# EGM_11086, Signal recognition particle receptor subunit beta in Macaca fascicularis

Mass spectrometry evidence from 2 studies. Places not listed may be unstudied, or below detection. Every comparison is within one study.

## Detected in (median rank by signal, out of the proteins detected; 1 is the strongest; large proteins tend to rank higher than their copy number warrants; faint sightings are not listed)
- liver | #1400 of 4300 (1 study)
- cerebral cortex | #1900 of 5300 (1 study)
- spinal cord | #2000 of 5200 (1 study)